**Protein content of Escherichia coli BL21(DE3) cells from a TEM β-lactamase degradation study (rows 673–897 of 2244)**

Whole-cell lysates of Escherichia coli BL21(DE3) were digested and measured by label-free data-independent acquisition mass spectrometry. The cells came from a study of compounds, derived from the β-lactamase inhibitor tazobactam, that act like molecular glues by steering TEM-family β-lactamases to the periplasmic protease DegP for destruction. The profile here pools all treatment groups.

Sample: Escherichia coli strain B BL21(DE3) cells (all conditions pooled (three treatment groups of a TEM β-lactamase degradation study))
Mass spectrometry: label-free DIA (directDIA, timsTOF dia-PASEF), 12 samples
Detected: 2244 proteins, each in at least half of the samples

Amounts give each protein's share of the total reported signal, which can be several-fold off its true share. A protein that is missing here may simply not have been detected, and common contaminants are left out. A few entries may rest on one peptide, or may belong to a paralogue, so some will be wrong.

nagZ (Beta-hexosaminidase): 0.018%; selD (Selenide, water dikinase): 0.018%; azoR (FMN-dependent NADH:quinone oxidoreductase): 0.018%; yggU (UPF0235 protein YggU): 0.017%; talA (Transaldolase A): 0.017%; proA (Gamma-glutamyl phosphate reductase): 0.017%; topA (DNA topoisomerase 1): 0.017%; rdgB (dITP/XTP pyrophosphatase): 0.017%; rlmE (Ribosomal RNA large subunit methyltransferase E): 0.017%; rlmG (Ribosomal RNA large subunit methyltransferase G): 0.017%; speB (Agmatinase): 0.017%; coaA (Pantothenate kinase): 0.017%; ychJ (UPF0225 protein YchJ): 0.017%; ispA (Farnesyl diphosphate synthase): 0.017%; prmA (Ribosomal protein L11 methyltransferase): 0.017%; srmB (ATP-dependent RNA helicase SrmB): 0.017%; glpB (Anaerobic glycerol-3-phosphate dehydrogenase subunit B): 0.017%; pncB (Nicotinate phosphoribosyltransferase): 0.017%; hldE (Bifunctional protein HldE): 0.017%; wecC (UDP-N-acetyl-D-mannosamine dehydrogenase): 0.017%; preT (NAD-dependent dihydropyrimidine dehydrogenase subunit PreT): 0.017%.
rlmL (Ribosomal RNA large subunit methyltransferase K/L): 0.017%; lptA (Lipopolysaccharide export system protein LptA): 0.017%; ygiS (Probable deoxycholate-binding periplasmic protein YgiS): 0.017%; maeB (NADP-dependent malic enzyme): 0.017%; lplA (Lipoate-protein ligase A): 0.017%; lamB (Maltoporin): 0.017%; evgA (DNA-binding transcriptional activator EvgA): 0.016%; qorB (Quinone oxidoreductase 2): 0.016%; sdhA (Succinate dehydrogenase flavoprotein subunit): 0.016%; clpP (ATP-dependent Clp protease proteolytic subunit): 0.016%; rfaH (Transcription antitermination protein RfaH): 0.016%; nmpC (Putative outer membrane porin protein NmpC): 0.016%, seen in 10 of 12; yehD (Uncharacterized fimbrial-like protein YehD): 0.016%; hsdR (Type I restriction enzyme EcoKI endonuclease subunit): 0.016%; amiC (N-acetylmuramoyl-L-alanine amidase AmiC): 0.016%; yjjX (Inosine/xanthosine triphosphatase): 0.016%; yajL (Protein/nucleic acid deglycase 3): 0.016%; mtfA (Mlc titration factor A): 0.016%; aroG (Phospho-2-dehydro-3-deoxyheptonate aldolase, Phe-sensitive): 0.016%; rnc (Ribonuclease 3): 0.016%; pyrF (Orotidine 5'-phosphate decarboxylase): 0.016%.
malP (Maltodextrin phosphorylase): 0.016%; lipB (Octanoyltransferase): 0.016%; sucA (2-oxoglutarate dehydrogenase E1 component): 0.015%; araF (L-arabinose-binding periplasmic protein): 0.015%; rpsR (Small ribosomal subunit protein bS18): 0.015%; hisB (Histidine biosynthesis bifunctional protein HisB): 0.015%; ybiV (Sugar phosphatase YbiV): 0.015%; sseB (Protein SseB): 0.015%; uspD (Universal stress protein D): 0.015%; rseB (Sigma-E factor regulatory protein RseB): 0.015%; gldA (Glycerol dehydrogenase): 0.015%; parE (DNA topoisomerase 4 subunit B): 0.015%; bolA (DNA-binding transcriptional regulator BolA): 0.015%; yceH (UPF0502 protein YceH): 0.015%; ispB (Octaprenyl diphosphate synthase): 0.015%; glcB (Malate synthase G): 0.015%; sodC (Superoxide dismutase [Cu-Zn]): 0.015%; ygfB (UPF0149 protein YgfB): 0.015%; solA (N-methyl-L-tryptophan oxidase): 0.015%; tktB (Transketolase 2): 0.015%; nadC (Nicotinate-nucleotide pyrophosphorylase [carboxylating]): 0.015%.
dapE (Succinyl-diaminopimelate desuccinylase): 0.015%; cmoA (Carboxy-S-adenosyl-L-methionine synthase): 0.015%; ppnN (Pyrimidine/purine nucleotide 5'-monophosphate nucleosidase): 0.015%; tsaB (tRNA threonylcarbamoyladenosine biosynthesis protein TsaB): 0.015%; yihD (Protein YihD): 0.014%; artJ (ABC transporter arginine-binding protein 1): 0.014%; gpmB (Probable phosphoglycerate mutase GpmB): 0.014%; mug (G/U mismatch-specific DNA glycosylase): 0.014%; gstB (Glutathione S-transferase GstB): 0.014%; yagF (D-xylonate dehydratase YagF): 0.014%; fumB (Fumarate hydratase class I, anaerobic): 0.014%; hpf (Ribosome hibernation promoting factor): 0.014%; ycgL (Protein YcgL): 0.014%; thiB (Thiamine-binding periplasmic protein): 0.014%; menC (o-succinylbenzoate synthase): 0.014%; ychN (Protein YchN): 0.014%; murC (UDP-N-acetylmuramate--L-alanine ligase): 0.014%; yajO (1-deoxyxylulose-5-phosphate synthase YajO): 0.014%; ihfB (Integration host factor subunit beta): 0.014%; lpp (Major outer membrane lipoprotein Lpp): 0.014%; purR (HTH-type transcriptional repressor PurR): 0.014%.
yigL (Pyridoxal phosphate phosphatase YigL): 0.014%; yehZ (Glycine betaine-binding protein YehZ): 0.014%; bioH (Pimeloyl-[acyl-carrier protein] methyl ester esterase): 0.014%; hsdM (Type I restriction enzyme EcoKI methylase subunit): 0.014%; ydcY (Uncharacterized protein YdcY): 0.014%; obgE (GTPase ObgE/CgtA): 0.014%; ldhA (D-lactate dehydrogenase): 0.013%; ykgE (Uncharacterized protein YkgE): 0.013%; tas (Protein tas): 0.013%; slyX (Protein SlyX): 0.013%; btsR (Transcriptional regulatory protein BtsR): 0.013%; yeiR (Zinc chaperone YeiR): 0.013%; cobB (NAD-dependent protein deacylase): 0.013%; yjjI (Uncharacterized protein YjjI): 0.013%; ispD (2-C-methyl-D-erythritol 4-phosphate cytidylyltransferase): 0.013%; kdgK (2-dehydro-3-deoxygluconokinase): 0.013%; rlmH (Ribosomal RNA large subunit methyltransferase H): 0.013%; fpr (Flavodoxin/ferredoxin--NADP reductase): 0.013%; yciU (Putative double-stranded DNA mimic protein YciU): 0.013%; mepM (Murein DD-endopeptidase MepM): 0.013%; aroL (Shikimate kinase 2): 0.013%.
ratB (UPF0125 protein RatB): 0.013%; tdk (Thymidine kinase): 0.013%; rna (Ribonuclease I): 0.013%; ubiG (Ubiquinone biosynthesis O-methyltransferase): 0.013%; trhP (tRNA hydroxylation protein P): 0.013%; murB (UDP-N-acetylenolpyruvoylglucosamine reductase): 0.013%; syd (Protein Syd): 0.013%; pepA (Cytosol aminopeptidase): 0.013%; udk (Uridine kinase): 0.013%; sspB (Stringent starvation protein B): 0.013%; uup (ATP-binding protein Uup): 0.013%; pdxH (Pyridoxine/pyridoxamine 5'-phosphate oxidase): 0.013%; yiiS (UPF0381 protein YiiS): 0.012%; nrfA (Cytochrome c-552): 0.012%; accA (Acetyl-coenzyme A carboxylase carboxyl transferase subunit alpha): 0.012%; pfkB (ATP-dependent 6-phosphofructokinase isozyme 2): 0.012%; ygjR (Uncharacterized oxidoreductase YgjR): 0.012%; dinI (DNA damage-inducible protein I): 0.012%; nrdR (Transcriptional repressor NrdR): 0.012%; qorA (Quinone oxidoreductase 1): 0.012%; ghrA (Glyoxylate/hydroxypyruvate reductase A): 0.012%.
rluF (Dual-specificity RNA pseudouridine synthase RluF): 0.012%; msyB (Acidic protein MsyB): 0.012%; stpA (DNA-binding protein StpA): 0.012%; nudJ (Phosphatase NudJ): 0.012%; nudE (ADP compounds hydrolase NudE): 0.012%; mioC (Protein MioC): 0.012%; thyA (Thymidylate synthase): 0.012%; tgt (Queuine tRNA-ribosyltransferase): 0.012%; cutC (PF03932 family protein CutC): 0.012%; yffS (Uncharacterized protein YffS): 0.012%; yfiF (Uncharacterized tRNA/rRNA methyltransferase YfiF): 0.012%; rpsN (Small ribosomal subunit protein uS14): 0.012%; ugpQ (Glycerophosphodiester phosphodiesterase, cytoplasmic): 0.012%; spy (Periplasmic chaperone Spy): 0.012%; uxaC (Uronate isomerase): 0.012%; mrp (Iron-sulfur cluster carrier protein): 0.012%; ubiC (Chorismate pyruvate-lyase): 0.012%; rfbC (dTDP-4-dehydrorhamnose 3,5-epimerase): 0.012%; curA (NADPH-dependent curcumin reductase): 0.012%; gsiB (Glutathione-binding protein GsiB): 0.012%; ftsN (Cell division protein FtsN): 0.012%.
ybjI (5-amino-6-(5-phospho-D-ribitylamino)uracil phosphatase YbjI): 0.012%; ynjB (Protein YnjB): 0.012%; trmA (tRNA/tmRNA (uracil-C(5))-methyltransferase): 0.011%; nuoE (NADH-quinone oxidoreductase subunit E): 0.011%; efeO (Iron uptake system component EfeO): 0.011%; gshB (Glutathione synthetase): 0.011%; rpoZ (DNA-directed RNA polymerase subunit omega): 0.011%; prmB (Ribosomal protein uL3 glutamine methyltransferase): 0.011%; yghU (Disulfide-bond oxidoreductase YghU): 0.011%; usg (USG-1 protein): 0.011%; lptD (LPS-assembly protein LptD): 0.011%; folD (Bifunctional protein FolD): 0.011%; yciK (Uncharacterized oxidoreductase YciK): 0.011%; rpe (Ribulose-phosphate 3-epimerase): 0.011%; minC (Septum site-determining protein MinC): 0.011%; ltaE (Low specificity L-threonine aldolase): 0.011%; thiI (tRNA sulfurtransferase): 0.011%; uxaB (Altronate oxidoreductase): 0.011%; parC (DNA topoisomerase 4 subunit A): 0.011%; purD (Phosphoribosylamine--glycine ligase): 0.011%; cnoX (Chaperedoxin): 0.011%.
pncA (Nicotinamidase): 0.011%; sthA (Soluble pyridine nucleotide transhydrogenase): 0.011%; ybfF (Esterase YbfF): 0.011%; glpX (Fructose-1,6-bisphosphatase 1 class 2): 0.011%; fucO (Lactaldehyde reductase): 0.011%; mdoD (Glucans biosynthesis protein D): 0.011%; atpC (ATP synthase epsilon chain): 0.011%; cueO (Multicopper oxidase CueO): 0.011%; appA (Phytase AppA): 0.011%; epmA (Elongation factor P--(R)-beta-lysine ligase): 0.011%; wecB (UDP-N-acetylglucosamine 2-epimerase): 0.01%; moaD (Molybdopterin synthase sulfur carrier subunit): 0.01%; argG (Argininosuccinate synthase): 0.01%; ynhG (Probable L,D-transpeptidase YnhG): 0.01%; ppsA (Phosphoenolpyruvate synthase): 0.01%; rhlB (ATP-dependent RNA helicase RhlB): 0.01%; fbaB (Fructose-bisphosphate aldolase class 1): 0.01%; ftsP (Cell division protein FtsP): 0.01%; bamD (Outer membrane protein assembly factor BamD): 0.01%; rdsA (Ribosomal RNA dihydrouridine synthase): 0.01%; putA (Bifunctional protein PutA): 0.01%.
gntK (Thermoresistant gluconokinase): 0.01%; rffG (dTDP-glucose 4,6-dehydratase 2): 0.01%; mukB (Chromosome partition protein MukB): 0.01%; yfcD (Uncharacterized Nudix hydrolase YfcD): 0.01%; yheS (Probable ATP-binding protein YheS): 0.01%; treA (Periplasmic trehalase): 0.01%; nadD (Nicotinate-nucleotide adenylyltransferase): 0.01%; yjdN (Protein YjdN): 0.01%; fhuA (Ferrichrome outer membrane transporter/phage receptor): 0.01%; prfA (Peptide chain release factor RF1): 0.01%; yaeR (Uncharacterized protein YaeR): 0.01%; smpB (SsrA-binding protein): 0.01%; mmuM (Homocysteine S-methyltransferase): 0.01%; zapA (Cell division protein ZapA): 0.01%; narH (Respiratory nitrate reductase 1 beta chain): 0.01%; rodZ (Cytoskeleton protein RodZ): 0.01%; miaA (tRNA dimethylallyltransferase): 0.01%; nfo (Endonuclease 4): 0.01%; carB (Carbamoyl phosphate synthase large chain): 0.01%; pal (Peptidoglycan-associated lipoprotein): 0.0099%; fis (DNA-binding protein Fis): 0.0099%.
yecM (Protein YecM): 0.0099%; gatB (PTS system galactitol-specific EIIB component): 0.0099%; atpH (ATP synthase subunit delta): 0.0098%; folK (2-amino-4-hydroxy-6-hydroxymethyldihydropteridine pyrophosphokinase): 0.0098%; yceI (Protein YceI): 0.0098%; fepB (Ferric enterobactin-binding periplasmic protein FepB): 0.0098%; arcB (Aerobic respiration control sensor protein ArcB): 0.0097%; bioD2 (ATP-dependent dethiobiotin synthetase BioD 2): 0.0097%; bepA (Beta-barrel assembly-enhancing protease): 0.0097%; kdsC (3-deoxy-D-manno-octulosonate 8-phosphate phosphatase KdsC): 0.0096%; yidR (Uncharacterized protein YidR): 0.0096%; rsmE (Ribosomal RNA small subunit methyltransferase E): 0.0096%; rihC (Non-specific ribonucleoside hydrolase RihC): 0.0096%; avtA (Valine--pyruvate aminotransferase): 0.0096%; acs (Acetyl-coenzyme A synthetase): 0.0095%.